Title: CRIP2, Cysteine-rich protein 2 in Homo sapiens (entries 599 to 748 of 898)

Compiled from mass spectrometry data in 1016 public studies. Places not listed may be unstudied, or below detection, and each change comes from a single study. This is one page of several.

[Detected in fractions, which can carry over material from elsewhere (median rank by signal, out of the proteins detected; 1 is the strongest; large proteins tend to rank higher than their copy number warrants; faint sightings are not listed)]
brain microvascular endothelial cells, extracellular vesicles — rank 420 of 2200 (2 studies, 380 to 460)
cerebral cortex, microvessels — rank 710 of 6100 (1 study)
breast cancer cell lines, culture medium — rank 350 of 1500 (1 study)
lung, insoluble fraction — rank 350 of 1400 (1 study)
PANC-1 cells, cell surface — rank 360 of 1400 (1 study)
seminal plasma, extracellular vesicles — rank 450 of 2200 (1 study)
HUVEC, culture medium — rank 530 of 3100 (1 study)
lung, soluble fraction — rank 460 of 2300 (1 study)
frontal cortex, aggregate-depleted supernatant — rank 380 of 1500 (1 study)
engineered vascular tissue, soluble extract — rank 900 of 8100 (1 study)
iPSC-derived cardiac fibroblast matrix, decellularized extracellular matrix — rank 820 of 5700 (1 study)
umbilical vein endothelial cells, mitochondria — rank 610 of 2900 (1 study)
cerebral cortex, sarkosyl-insoluble fraction — rank 490 of 1800 (1 study)
MCF7 cells, extracellular vesicles — rank 600 of 2600 (1 study)
amniotic fluid, extracellular vesicles — rank 610 of 2600 (2 studies, 270 to 950)
neuroblastoma xenograft, plasma membrane — rank 790 of 4300 (1 study)
MDA-MB-231 cells, nucleus — rank 870 of 4600 (1 study)
NB-EBC1 cells, plasma membrane — rank 910 of 5000 (1 study)
iPSC-derived astrocytes, culture medium — rank 730 of 3100 (1 study)
glioblastoma cells, culture medium — rank 640 of 2300 (2 studies, 570 to 700)
SH-SY5Y cells, plasma membrane — rank 900 of 4600 (1 study)
hippocampus, lysis buffer extract — rank 930 of 4300 (1 study)
pancreatic cancer cell lines, cell surface — rank 870 of 3600 (1 study)
vascular smooth muscle cells, extracellular vesicles — rank 990 of 3900 (1 study)
hippocampus, RIPA buffer extract — rank 1100 of 4200 (1 study)
MDA-MB-231 cells, membranes — rank 1100 of 4300 (1 study)
angular gyrus, sarkosyl-insoluble fraction — rank 1500 of 7500 (1 study)
SK-N-AS cells, plasma membrane — rank 1200 of 4400 (1 study)
HCT116 cells, membranes — rank 1100 of 3800 (1 study)
NGP cells, plasma membrane — rank 1400 of 5500 (1 study)
spinal cord, synaptoneurosomes — rank 1600 of 5500 (1 study)

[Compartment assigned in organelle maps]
cytoplasm — MRC-5 cells, fibroblasts

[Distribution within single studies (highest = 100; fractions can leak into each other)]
thyroid cancer cells 100, autonomic ganglia cancer cell lines 74, bone cancer cell lines 38, breast cancer cell lines 31, down to haematopoietic and lymphoid cancer cell lines 5
HBMEC/ciB cells plasma membrane 100, HBMEC/ciB cells crude membranes 54, hCMEC/D3 cells plasma membrane 37, hCMEC/D3 cells crude membranes 20
SK-BR-3 cells 100, MCF7 cells 83, HCC70 cells 81, LCC2 cells 67, down to HCC1937 cells 26
HCC1419 cells 100, T47D cells 47, MCF7 cells 38, MDA-MB-157 cells 24, down to SUM149PT cells 11
SUM185PE cells 100, HCC1937 cells 29, BT-549 cells 27, MDA-MB-453 cells 27, down to MDA-MB-468 cells 13
foreskin fibroblasts 100, embryoid bodies 69, induced pluripotent stem cells 19
HT-29 cells 100, induced pluripotent stem cells 9, RKO cells 7
foreskin fibroblasts 100, embryoid bodies 56, embryonic stem cells 27
foreskin fibroblasts 100, embryoid bodies 46, embryonic stem cells 36
ECRF24 cells 100, A-498 cells 70, ACHN cells 49, Caki-2 cells 39, down to Caki-1 cells 6
stratum corneum 100, epidermis 74, dermis 45, subcutis 27
RPMI-7951 cells 100, A375 cells 57, SK-MEL-1 cells 12, G-361 cells 3, down to SH-4 cells 1
SUP-B15 cells 100, A3 cells 38, MHH-CALL-4 cells 33, CCRF-HSB-2 cells 27, down to MOLT-3 cells 2
COR-L24 cells 100, TT cells 48, KYSE-270 cells 40, SU.86.86 cells 1
HUVEC 100, iPSC-derived endothelial cells 40, induced pluripotent stem cells 1
SK-N-AS cells 100, CAL-33 cells 90, HEK293T cells 1, Jurkat cells 1
stromal vascular fraction 100, white adipose tissue 75, adipocytes 18
U2OS cells 100, RPE1 cells 42, HCT116 cells 39, HEK293T cells 9
Hep3B cells 100, SNU-182 cells 73, SNU-387 cells 73, PH5CH hepatocytes 60, down to PLC/PRF/5 cells 1
MCF7 cells 100, BLM cells 17, NCI-H1975 cells 14, NCI-H2030 cells 13, down to K562 cells 2
cancer-associated fibroblasts culture medium 100, pancreatic cancer cell lines culture medium 70, lung cancer cell lines culture medium 40, colorectal cancer cell lines culture medium 32
SW1990 cells 100, PANC-1 cells 35, MIA PaCa-2 cells 20, AsPC-1 cells 7, down to HPAC cells 5
A549 cells 100, MCF7 cells 78, U2OS cells 62, GAMG cells 30, down to RKO cells 1
Hep3B cells 100, SNU-182 cells 73, SNU-387 cells 71, PH5CH cells 60, down to PLC/PRF/5 cells 1
NCI-H1975 cells culture medium 100, NCI-H23 cells culture medium 11, NCI-H1437 cells culture medium 10
GIN31 cells membranes 100, astrocytes membranes 67, GIN8 cells membranes 32, GIN28 cells membranes 16
KURAMOCHI cells 100, SK-OV-3 cells 68, NIH:OVCAR-3 cells 53, OVSAHO cells 44, down to ES-2 cells 1
fractions of neural stem cells: cytosol 100, whole 77, nucleus 32
BT-549 cells 100, MCF10A cells 43, MDA-MB-231 cells 2
fractions of aorta: heparin cation exchange peak 100, whole extract 56, anion exchange late peak 42

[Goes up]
gefitinib (48 h) vs untreated, both with control siRNA, in human A431 epidermoid carcinoma cells: 1.6x (n=3)
gefitinib (48 h) vs untreated, both with BCL6 siRNA, in human A431 epidermoid carcinoma cells: 1.5x (n=3)
actinomycin D + nutlin-3a vs untreated, in human A549 lung carcinoma cells (lysate): 3.7x (n=3)
PR8 virus with NS1 F103/M106 infection vs mock, in human A549 cells: 1.6x (n=6)
MDM2 knockout vs non-targeting control, both infected with SARS-CoV-2, in human A549 lung adenocarcinoma cells expressing ACE2 and H2B-mRFP, infected with SARS-CoV-2: 1.5x (n=4)
bleomycin (60 ug/mL, 72 h) vs DMSO control, in human A549 lung adenocarcinoma cells: 1.6x (n=5)
cisplatin vs dimethylformamide vehicle, in human A549 lung carcinoma cells: 1.5x (n=5)
SARS-CoV-2 infection (24 h) vs mock, in human A549-ACE2 cells: 1.5x (n=4)
doxycycline-induced EWSR1-FLI1 knockdown vs untreated, in human A673 Ewing sarcoma cells with doxycycline-inducible EWSR1-FLI1 shRNA: 2.1x (n=3)
term vs second trimester gestation, in extracellular vesicles isolated from human amniotic fluid: 5.4x (n=6)
osteogenic induction for 14 days vs growth medium (day 0), mock control cells, in human ASC/TERT1 adipose-derived mesenchymal stem cells carrying an empty vector: 5.7x (n=3)
osteogenic induction for 14 days vs growth medium (day 0), control shRNA cells, in human ASC/TERT1 adipose-derived mesenchymal stem cells carrying a control shRNA vector: 3.1x (n=3)
BT-549 triple-negative breast cancer cells vs non-tumorigenic MCF-10A cells, in human BT-549 breast cancer cells vs human MCF-10A breast epithelial cells: 2.4x (n=9)
SARS-CoV-2 infection (24 h) vs mock, in human Calu-3 cells: 2.2x (n=3)
day 25 vs day 0 of differentiation, in human cerebral organoids derived from stem cells: 1.6x (n=4)
day 43 vs day 0 of differentiation, in human cerebral organoids derived from stem cells: 2.7x (n=4)
day 70 vs day 0 of differentiation, in human cerebral organoids derived from stem cells: 3.5x (n=4)
day 120 vs day 0 of differentiation, in human cerebral organoids derived from stem cells: 3.1x (n=4)
cortical organoids (IDMA medium) vs undifferentiated iPSCs, in 10-week cortical organoids differentiated from human induced pluripotent stem cells vs human induced pluripotent stem cells (UCLiOO017-A-1 line): 69x (n=3)
cortical organoids (BrainPhys medium) vs undifferentiated iPSCs, in 10-week cortical organoids differentiated from human induced pluripotent stem cells vs human induced pluripotent stem cells (UCLiOO017-A-1 line): 35x (n=3)
14 days of differentiation (PBS) vs undifferentiated, in human neural stem cells differentiated in culture for 14 days vs human neural stem cells in culture: 1.6x (n=3)
embryoid bodies vs iPSCs, in embryoid bodies differentiated from human hi12 iPSCs vs human hi12 induced pluripotent stem cells: 3.5x (n=3)
embryoid body differentiation vs undifferentiated stem cells, in embryoid bodies differentiated from human H9 embryonic stem cells vs human H9 embryonic stem cells: 2x (n=3)
doxycycline-induced EWSR1-ERG knockdown vs untreated, in human EW-3 Ewing sarcoma cells with doxycycline-inducible EWSR1-ERG shRNA: 1.8x (n=3)
conditioned medium from UVA-irradiated NHEK vs from non-irradiated NHEK, in human HaCaT keratinocyte cell line: 2.2x (n=7)
IL-1β vs vehicle control, in human HaCaT keratinocyte cell pellets: 2.1x (n=5)
TGFB1 (10 ng/mL, 48 h) vs untreated, in human HCCLM3 hepatocellular carcinoma cells: 2.2x (n=3)
KRAS G12D vs wild-type KRAS expression, in human HEK293 Flp-In T-REx cells with tetracycline-induced KRAS-APEX2 fusion: 2x (n=3)
MRPS27 knockout vs wild type, in human HEK293 cells: 4.4x (n=4)
chronic heat stress 39 °C for 4 days vs 37 °C, Hsp90α knockout, in human HEK293T cells: 2.2x (n=3)
chronic heat stress 39 °C for 1 day vs 37 °C, Hsp90β knockout, in human HEK293T cells: 1.6x (n=3)
chronic heat stress 39 °C for 4 days vs 37 °C, Hsp90β knockout, in human HEK293T cells: 2.4x (n=3)
DMAC1 knockout vs wild type, in human HEK293T cells: 1.8x (n=3)
NDUFA8 knockout vs wild type, in human HEK293T cells: 2.2x (n=3)
NDUFAF1 knockout vs wild type, in human HEK293T cells: 1.5x (n=3)
NDUFB10 knockout vs wild type, in human HEK293T cells: 1.7x (n=3)
14 days on 3D PDMS scaffolds vs day 0, in CD34-positive hematopoietic stem cells from mobilized peripheral blood of healthy donors, expanded in vitro: 2.7x (n=4)
follistatin vs untreated, in human embryonic stem cell-derived skeletal muscle myotubes (GENEA016 line) differentiated in culture: 2.6x (n=3)
PHD2 and GSTP1 double knockout vs control, in human HT29 colorectal cancer cells: 1.9x (n=3)
ionizing radiation-induced senescence vs proliferating cells, in human hTERT RPE-1 retinal pigment epithelial cells: 3x (n=4)
PRDX6 siRNA vs non-targeting siRNA, in senescent cells, in ionizing radiation-induced senescent human hTERT RPE-1 cells: 2x (n=8)
PHLDA1 silencing vs control shRNA, in human IMR-32 neuroblastoma cells stably transduced with shRNA lentivirus: 1.5x (n=5)
Ngn2-induced neurons (18 days) vs hiPSCs, in human hiPSC-derived Ngn2-induced neurons vs human hiPSCs: 29x (n=2)
ATG12 knockout vs wild type, in day-12 induced neurons derived from human H9 embryonic stem cells: 1.8x (n=3)
day 15 vs day 9 of differentiation, in human iPSC-derived NGN2-induced glial-free excitatory neurons (igNeurons) differentiated from iPSCs: 1.9x (n=3)
day 7 of neuronal induction vs undifferentiated iPSCs, in human iPSC-derived cells carrying doxycycline-inducible NGN2, cultured feeder-free: 12x (n=3)
day 14 of neuronal induction vs undifferentiated iPSCs, in human iPSC-derived cells carrying doxycycline-inducible NGN2, cultured feeder-free: 22x (n=3)
day 60 vs day 5 of maturation, wild type, in human iPSC-derived cardiomyocytes: 45x (n=3)
iPSC-derived endothelial cells (day 21) vs undifferentiated iPSCs, in human iPSC-derived endothelial cells vs human induced pluripotent stem cells: 51x (n=3)
day 17 of differentiation vs day 0, in human induced pluripotent stem cells differentiated into keratinocytes in culture: 1.7x (n=5)
day 7 of neuronal differentiation vs undifferentiated iPSCs, in human KOLF2.1J iPSCs differentiated into neurons in culture: 1.7x (n=5)
day 10 of neuronal differentiation vs undifferentiated iPSCs, in human KOLF2.1J iPSCs differentiated into neurons in culture: 3.6x (n=5)
day 14 of neuronal differentiation vs undifferentiated iPSCs, in human KOLF2.1J iPSCs differentiated into neurons in culture: 6.9x (n=5)
day 21 of neuronal differentiation vs undifferentiated iPSCs, in human KOLF2.1J iPSCs differentiated into neurons in culture: 10x (n=5)
day 28 of neuronal differentiation vs undifferentiated iPSCs, in human KOLF2.1J iPSCs differentiated into neurons in culture: 13x (n=5)
day 5 vs day 3 of doxycycline-induced NGN3 differentiation, in human NGN3-inducible iPSC-derived neurons (NGN3m line) differentiated in culture: quantified only in Day 5 (n=3)
erdafitinib-resistant vs parental, in human JMSU1 bladder cancer cells: 2x (n=3)
chronic BRAF-inhibitor resistant vs parental, both DMSO-treated, in human K029A melanoma cells: 13x (n=3)
TGF-β1 (72 h) vs untreated, in culture medium of human kidney PDGFRβ+ mesenchymal cells: 1.5x (n=3)
TGF-β1 (96 h) vs untreated, in culture medium of human kidney PDGFRβ+ mesenchymal cells: 1.5x (n=3)
HFrEF without right ventricular dysfunction vs non-failing donor hearts, in left ventricular myocardium of human hearts: 3.7x (n=10)
10 nM R1881 vs ethanol vehicle, in human LNCaP cells grown in charcoal-stripped serum medium: 2.3x (n=3)
day 15 of differentiation vs day 0, wild type, in human LUHMES cells differentiated towards neurons in culture: 11x (n=3)
TGF-β1 (10 days) vs untreated, in human MCF10A cells: 2x (n=2)
STARD7 shRNA knockdown vs control shRNA, in human MCF7 breast cancer cells: 1.7x (n=3)
palbociclib (7 days) vs DMSO, in serum-containing medium, in human MDA-MB-231 breast cancer cells: 1.8x (n=2)
palbociclib (7 days) vs DMSO, serum-free medium for the last 24 h, in human MDA-MB-231 breast cancer cells: 1.5x (n=3)
doxycycline-induced EWSR1-FLI1 knockdown vs untreated, in human MHH-ES-1 Ewing sarcoma cells with doxycycline-inducible EWSR1-FLI1 shRNA: 2x (n=3)
differentiation time point 10 vs time point 1, in human iPSC-derived patterned motor neurons: 6.6x (n=2)
day 10 vs day 1 of differentiation, without IGF1, in primary human myotubes differentiated in culture from skeletal muscle myoblasts in serum-free medium: 1.6x (n=4)
day 10 vs day 1 of differentiation, with IGF1, in primary human myotubes differentiated in culture from skeletal muscle myoblasts in serum-free medium: 1.8x (n=4)
TGF-beta (24 h) vs unstimulated, in human NCI-H1975 lung carcinoma cells: 1.6x (n=3)
day 21 neural stem cells vs day 0 iPSCs, in 3D neural stem cell spheroids derived from human SBAD2 iPSCs by neural induction vs human SBAD2 induced pluripotent stem cells: quantified only in D21 control (n=5)
RMC-7977 (168 h) vs DMSO, in human PANC-1 pancreatic cancer cells: 1.8x (n=3)
pancreatoblastoma vs normal, in formalin-fixed paraffin-embedded pancreas tissue from people: 1.7x (n=9)
pancreatic ductal adenocarcinoma vs normal, in formalin-fixed paraffin-embedded pancreas tissue from people: 2.5x (n=9)
day 59 duct-like organoids vs day 13 pancreatic progenitors, in pancreatic cells differentiated in vitro from human embryonic stem cell line HUES8: 2.6x (n=3)
PC3 prostate cancer cells vs benign RWPE-1 cells, both in MEM, in human PC3 prostate cancer cells vs human RWPE-1 benign prostate epithelial cells: 2.4x (n=3)
castration-resistant LNCaP-AI vs hormone-naive LNCaP tumours, in orthotopic tumours from human LNCaP prostate cancer cells grown in the prostate of male nude mice: 4.3x (n=3)
HFrEF with right ventricular dysfunction vs non-failing donor hearts, in right ventricular myocardium of human hearts: 1.7x (n=10)
TBC1D20 knockout vs wild type, in human RPE1 cells: 5.2x (n=3)
palbociclib 6 days vs 2 days, in human RPE1 cells arrested in G1 with palbociclib: 1.6x (n=3)
retinoic acid (7 days) vs vehicle, in human SH-SY5Y neuroblastoma cells: 1.8x (n=3)
FT671 vs DMSO, undifferentiated, in human SH-SY5Y neuroblastoma cells: 1.8x (n=3)
synovial sarcoma vs undifferentiated pleomorphic sarcoma, in formalin-fixed paraffin-embedded soft tissue sarcoma tumours from patients: 1.9x (n=8)
8 days vs 0 min of differentiation, in human pluripotent stem cells differentiating into cerebral organoids: 1.8x (n=4)
MZ1-resistant vs parental, in human SUM159 breast cancer cells: 3.2x (n=4)
Sertoli cell only syndrome vs obstructive azoospermia with normal spermatogenesis, in formalin-fixed paraffin-embedded testis biopsies from men with azoospermia: 3.1x (n=9)